## Wdfy1 WD repeat and FYVE domain-containing protein 1 in Rattus norvegicus [A0A0G2K3L8]

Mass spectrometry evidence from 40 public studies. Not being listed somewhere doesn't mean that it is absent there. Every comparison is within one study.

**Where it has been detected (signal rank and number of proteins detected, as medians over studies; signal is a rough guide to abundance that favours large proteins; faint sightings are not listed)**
  spinal cord | #1100 of 6700 (2 studies, 950 to 1200)
  medial amygdala | #1300 of 4500 (1 study)
  INS-1E cells | #2000 of 10000 (1 study)
  cerebellum molecular layer | #1600 of 5100 (1 study)
  neurointermediate lobe of pituitary | #1900 of 7400 (2 studies, 1800 to 2100)
  oligodendrocyte precursor cells | #1400 of 3400 (1 study)
  cerebellar white matter | #1800 of 4900 (1 study)
  nucleus accumbens | #2100 of 5900 (2 studies, 1300 to 3000)
  bone marrow mesenchymal stromal cells | #2400 of 7300 (1 study)
  cultured neuronal cells | #2300 of 6300 (1 study)
  cortical neurons | #2000 of 4700 (1 study)
  hippocampus | #2100 of 4800 (7 studies, 1400 to 2800)
  medial prefrontal cortex | #2100 of 4500 (1 study)
  kidney tubules | #2500 of 5900 (1 study)
  trigeminal ganglion | #2300 of 4800 (1 study)
  kidney | #2800 of 7300 (3 studies, 2600 to 3300)
  frontal cortex | #2500 of 5800 (2 studies)
  cardiomyocyte-neuron co-culture | #1700 of 2500 (1 study)
  heart | #2900 of 6700 (1 study)
  neocortex | #2000 of 3300 (1 study)
  glomerulus | #2800 of 6200 (1 study)
  lung | #3100 of 7600 (2 studies, 2700 to 3500)
  NR8383 cells | #3100 of 6000 (1 study)
  prostate | #2500 of 3900 (1 study)
  brain | #2500 of 3900 (3 studies, 1600 to 2600)
  primitive heart tube | #3500 of 7100 (1 study)
  cerebral cortex | #2600 of 3900 (1 study)
  R28 cells | #2800 of 4200 (1 study)
  heart primordium | #3700 of 7200 (1 study)

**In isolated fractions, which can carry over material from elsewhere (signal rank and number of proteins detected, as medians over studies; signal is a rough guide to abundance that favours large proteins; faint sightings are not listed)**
  brain, synaptic vesicles | #92 of 2300 (2 studies, 76 to 110)
  INS-1E cells, membranes | #1500 of 9300 (1 study)
  INS-1E cells, nucleus | #2500 of 9300 (1 study)

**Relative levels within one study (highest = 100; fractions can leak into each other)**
  fractions of INS-1E cells: membranes 100, whole 90, nucleus 57, cytoplasm 18

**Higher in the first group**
  membrane-enriched fraction of rat L6 myoblast cell line differentiated into myotubes; 3 days of differentiation vs undifferentiated myoblasts: 1.9× (n=3)
  membrane-enriched fraction of rat L6 myoblast cell line differentiated into myotubes; 7-day myotubes vs undifferentiated myoblasts: 2.7× (n=3)
  neonatal rat ventricular myocytes in culture; Tbx18 transduction vs GFP transduction: 1.3× (n=5)

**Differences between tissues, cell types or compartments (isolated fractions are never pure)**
  Rattus norvegicus brain; synaptic vesicle fraction vs synaptosome fraction: 42× higher (n=3)
  Rattus norvegicus INS-1E cells; cytoplasm vs total lysate: 7.1× lower (n=3)
  Rattus norvegicus; lung vs kidney: 1.8× lower (n=4)
  Rattus norvegicus; testis vs kidney: 6.8× lower (n=4)